# Serpina3k, Serine protease inhibitor A3K, Mus musculus (entries 1 to 164 of 329)

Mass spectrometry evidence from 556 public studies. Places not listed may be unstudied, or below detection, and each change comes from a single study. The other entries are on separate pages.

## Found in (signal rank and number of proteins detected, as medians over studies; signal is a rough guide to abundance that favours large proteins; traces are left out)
• gonadal adipose tissue  no. 20 of 6400 (1 study)
• synovial fluid  no. 12 of 2000 (1 study)
• ascites  no. 11 of 1500 (2 studies)
• peritoneal fluid  no. 4 of 160 (1 study)
• blood serum  no. 7 of 350 (7 studies, 3 to 120)
• efferent mesenteric lymph  no. 7 of 350 (1 study)
• afferent mesenteric lymph  no. 7 of 330 (1 study)
• gonadal white adipose tissue  no. 13 of 1000 (1 study)
• cerebrospinal fluid  no. 13 of 900 (8 studies, middle half 6 to 16)
• subcutaneous adipose tissue  no. 52 of 6200 (2 studies, 32 to 73)
• bronchoalveolar lavage fluid  no. 12 of 320 (5 studies, 4 to 18)
• feces (microbial community with Mus musculus)  no. 18 of 680 (3 studies, 5 to 220)
• skin  no. 36 of 2600 (3 studies, 24 to 89)
• blood plasma  no. 15 of 440 (19 studies, middle half 8 to 24)
• visceral adipose tissue  no. 58 of 6300 (2 studies, 28 to 87)
• adipose tissue  no. 59 of 6500 (1 study)
• brain interstitial fluid  no. 17 of 510 (1 study)
• subcutaneous white adipose tissue  no. 62 of 5900 (2 studies, 12 to 110)
• blood plasma (Mus musculus with Candida albicans)  no. 19 of 450 (1 study)
• sciatic nerve  no. 77 of 6400 (3 studies, 76 to 110)
• epididymal white adipose tissue  no. 70 of 4600 (4 studies, 36 to 1400)
• tendon  no. 59 of 3000 (2 studies, 45 to 73)
• diaphragm  no. 87 of 6100 (1 study)
• neuroblastoma tumor  no. 110 of 8200 (2 studies, 48 to 180)
• oral lavage  no. 18 of 200 (1 study)
• heart infarct border zone  no. 71 of 2900 (1 study)
• mammary xenograft tumor (Homo sapiens with Mus musculus)  no. 120 of 8100 (1 study)
• cochlea  no. 49 of 1300 (1 study)
• aorta  no. 72 of 2800 (6 studies, 35 to 770)
• abscess interface (Mus musculus with Staphylococcus aureus)  no. 70 of 2200 (1 study)
• back skin dermis  no. 66 of 1900 (1 study)
• kidney abscess (Mus musculus with Staphylococcus aureus)  no. 71 of 2100 (1 study)
• rectus femoris muscle  no. 82 of 2700 (1 study)
• kidney cortex  no. 75 of 1800 (1 study)
• cecal contents (microbial community with Mus musculus)  no. 85 of 1800 (1 study)
• bone marrow  no. 160 of 6200 (3 studies, 24 to 650)
• pancreas  no. 110 of 2700 (5 studies, 39 to 1500)
• lung  no. 150 of 5000 (20 studies, middle half 38 to 270)
• paw skin  no. 170 of 6900 (2 studies, 170 to 180)
• urine  no. 43 of 420 (9 studies, middle half 27 to 92)
• alveolar macrophages  no. 140 of 4000 (1 study)
• brown adipose tissue  no. 140 of 3000 (10 studies, middle half 130 to 270)
• ear dermis  no. 120 of 2000 (1 study)
• soleus muscle  no. 140 of 2700 (7 studies, 78 to 380)
• saliva  no. 150 of 2700 (1 study)
• small intestine  no. 200 of 5200 (3 studies, 170 to 730)
• small mesenteric artery  no. 100 of 1100 (1 study)
• left atrium  no. 230 of 5300 (2 studies, 42 to 420)
• cecal submucosal edema  no. 140 of 2100 (1 study)
• thoracic aorta  no. 220 of 4400 (2 studies, 140 to 290)
• testis  no. 230 of 4800 (10 studies, middle half 76 to 290)
• right atrium  no. 270 of 5500 (2 studies, 36 to 510)
• feces  no. 88 of 560 (2 studies, 5 to 170)
• muscle-tendon junction  no. 220 of 3400 (1 study)
• urinary catheter (Mus musculus with Enterococcus faecalis)  no. 44 of 140 (1 study)
• periodontal ligament  no. 87 of 500 (1 study)
• heart  no. 220 of 3300 (37 studies, middle half 150 to 300)
• spleen  no. 340 of 7400 (8 studies, middle half 210 to 780)
• kidney (Mus musculus with Mouse kidney parvovirus)  no. 180 of 2100 (1 study)
• muscle  no. 190 of 2200 (2 studies, 180 to 200)
• large intestine  no. 360 of 7300 (1 study)
• right ventricle  no. 290 of 4800 (4 studies, 120 to 520)
• aortic arch  no. 180 of 1700 (3 studies, 76 to 1300)
• liver endothelial cells  no. 280 of 4100 (1 study)
• carotid artery  no. 77 of 300 (1 study)
• lung tumor  no. 320 of 5000 (2 studies, 17 to 610)
• amniotic fluid  no. 110 of 530 (1 study)
• feces (Mus musculus with microbial community)  no. 65 of 170 (1 study)
• stomach  no. 430 of 7400 (2 studies, 150 to 710)
• left ventricle  no. 350 of 4600 (7 studies, 62 to 440)
• prostate  no. 280 of 3100 (2 studies, 150 to 420)
• liver  no. 340 of 4300 (89 studies, middle half 210 to 680)
• skeletal muscle  no. 270 of 2700 (16 studies, middle half 180 to 380)
• middle cerebral artery  no. 180 of 1100 (1 study)
• heart left ventricle  no. 250 of 2200 (7 studies, 170 to 1400)
• extensor digitorum longus muscle  no. 320 of 3400 (2 studies, 280 to 350)
• kidney  no. 390 of 4500 (25 studies, middle half 160 to 690)
• cornea  no. 180 of 1000 (2 studies, 150 to 220)
• cornea (Mus musculus with Homo sapiens)  no. 170 of 830 (1 study)
• hippocampal graft (Homo sapiens with Mus musculus)  no. 520 of 7600 (1 study)
• gastrocnemius muscle  no. 310 of 2700 (7 studies, 110 to 390)
• quadriceps muscle  no. 340 of 3100 (3 studies, 160 to 340)
• flexor digitorum brevis muscle  no. 250 of 1700 (1 study)
• colonic mucus  no. 240 of 1500 (1 study)
• colon  no. 370 of 3400 (11 studies, middle half 270 to 960)
• thymus  no. 590 of 7900 (2 studies, 560 to 620)
• tibialis anterior muscle  no. 290 of 1900 (4 studies, 170 to 1400)
• seminal vesicle  no. 170 of 560 (1 study)
• proximal colon  no. 560 of 5900 (1 study)
• lung neutrophils  no. 480 of 4200 (1 study)
• circle of Willis  no. 470 of 4000 (1 study)
• hepatocytes  no. 570 of 5300 (4 studies, 470 to 890)
• intestine  no. 610 of 6000 (4 studies, 350 to 1200)
• ovary  no. 690 of 6900 (2 studies, 560 to 820)
• distal colon  no. 650 of 6000 (1 study)
• primary hepatocytes  no. 620 of 4900 (2 studies, 600 to 640)
• cecum  no. 590 of 4200 (1 study)
• triceps brachii muscle  no. 410 of 2000 (1 study)
• sublingual gland  no. 620 of 3900 (1 study)
• dorsal root ganglion  no. 940 of 7900 (3 studies, 390 to 980)
• blood basophils  no. 640 of 3700 (1 study)
• muscle satellite cells  no. 550 of 2700 (1 study)
• sperm  no. 720 of 4200 (3 studies, 580 to 770)
• frontal cortex  no. 740 of 4200 (1 study)
• splenic red pulp macrophages  no. 980 of 6400 (1 study)
• colon (Mus musculus with Citrobacter rodentium)  no. 890 of 4700 (1 study)
• spinal cord  no. 760 of 3400 (4 studies, 400 to 1900)
• forepaw  no. 870 of 3500 (1 study)
• jejunum  no. 1100 of 5400 (3 studies, 390 to 1200)
• kidney glomerulus  no. 1400 of 8800 (1 study)
• glomerulus  no. 1200 of 6300 (3 studies, 260 to 1900)
• ileum  no. 620 of 1600 (3 studies, 600 to 770)
• submandibular gland  no. 970 of 3900 (1 study)
• tear fluid  no. 580 of 1300 (2 studies, 440 to 720)
• peritoneal mast cells  no. 1100 of 4700 (1 study)
• hypothalamus  no. 1000 of 3900 (7 studies, 400 to 1900)
• prefrontal cortex  no. 1200 of 5600 (4 studies, 500 to 2000)
• olfactory bulb  no. 960 of 3200 (2 studies, 280 to 1600)
• cerebral microvessels  no. 810 of 2300 (1 study)
• medial prefrontal cortex  no. 840 of 2400 (1 study)
• brain  no. 1300 of 5800 (25 studies, middle half 1000 to 2100)
• oocytes  no. 1100 of 3600 (3 studies, 990 to 1400)
• ileum (Mus musculus with Schistosoma mansoni)  no. 590 of 1100 (1 study)
• cerebral cortex  no. 1300 of 5000 (9 studies, middle half 900 to 1500)
• superior mesenteric artery  no. 930 of 2400 (1 study)
• dorsal root ganglion macrophages  no. 810 of 1900 (1 study)
• dentate gyrus  no. 1300 of 4700 (1 study)
• peritoneal macrophages  no. 1600 of 6800 (1 study)
• liver-recruited macrophages  no. 1300 of 4600 (1 study)
• bone marrow neutrophils  no. 1300 of 4100 (2 studies, 1100 to 1500)
• trachea  no. 690 of 1100 (1 study)
• midbrain  no. 1500 of 5100 (1 study)
• cerebellum  no. 1100 of 2900 (8 studies, middle half 360 to 1300)
• skeletal muscle fibers  no. 850 of 1600 (2 studies, 520 to 1200)
• forebrain  no. 1500 of 4700 (2 studies, 350 to 2600)
• hippocampus  no. 1400 of 4500 (25 studies, middle half 1000 to 1700)
• peritoneal exudate cells  no. 1500 of 4700 (1 study)
• thalamus  no. 2000 of 8800 (1 study)
• cortical thymic epithelial cells  no. 1200 of 2900 (1 study)
• back skin  no. 1300 of 3600 (1 study)
• femur  no. 1400 of 3700 (2 studies, 31 to 2700)
• aortic root  no. 1100 of 2400 (1 study)
• ventral mesencephalon  no. 900 of 1500 (1 study)
• striatum  no. 1700 of 4900 (6 studies, 1000 to 4600)
• cortex  no. 1800 of 5400 (2 studies, 1100 to 2500)
• embryo  no. 1800 of 5400 (2 studies, 380 to 3200)
• ventral tegmental area  no. 1400 of 3200 (1 study)
• retina  no. 1500 of 3800 (10 studies, middle half 1100 to 2300)
• gonadal white adipocytes  no. 2200 of 7600 (1 study)
• podocytes  no. 1700 of 3500 (1 study)
• corpus callosum  no. 2100 of 5100 (2 studies, 1700 to 2500)
• lineage-negative bone marrow cells  no. 1900 of 4000 (1 study)
• nucleus accumbens  no. 2300 of 5400 (1 study)
• blood myeloid cells  no. 2500 of 6000 (1 study)
• pelvis  no. 2500 of 6100 (1 study)
• glomeruli  no. 3300 of 9700 (1 study)
• head  no. 2500 of 5800 (1 study)
• intestinal epithelial cells  no. 2900 of 7300 (1 study)
• posterior presomitic mesoderm  no. 2900 of 7400 (1 study)
• brain endothelial cells  no. 2300 of 4300 (3 studies, 470 to 2700)
• liver sinusoidal endothelial cells  no. 2900 of 6500 (1 study)
• full-grown oocytes  no. 2300 of 4200 (1 study)
• calvaria  no. 2600 of 4600 (1 study)
• small intestine epithelium  no. 2600 of 4200 (2 studies, 2200 to 3000)